Os01g0180300 – Os01g0180300 protein in Oryza sativa [Q5VR43]

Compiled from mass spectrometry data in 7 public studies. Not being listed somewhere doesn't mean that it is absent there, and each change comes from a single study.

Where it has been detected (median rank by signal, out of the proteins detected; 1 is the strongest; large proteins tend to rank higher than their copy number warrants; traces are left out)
• shoot (Oryza sativa with Rhizoctonia solani) | rank 620 of 4300 (1 study)
• shoot | rank 630 of 4300 (1 study)
• seedling | rank 750 of 4200 (1 study)
• leaf | rank 1200 of 6800 (4 studies, 230 to 4800)

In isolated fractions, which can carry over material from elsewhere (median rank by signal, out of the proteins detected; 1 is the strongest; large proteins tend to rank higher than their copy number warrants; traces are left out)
• shoot, extracellular vesicles (Oryza sativa with Rhizoctonia solani) | rank 170 of 3300 (1 study)
• chloroplasts, membranes | rank 98 of 440 (1 study)
• shoot, extracellular vesicles | rank 290 of 3900 (1 study)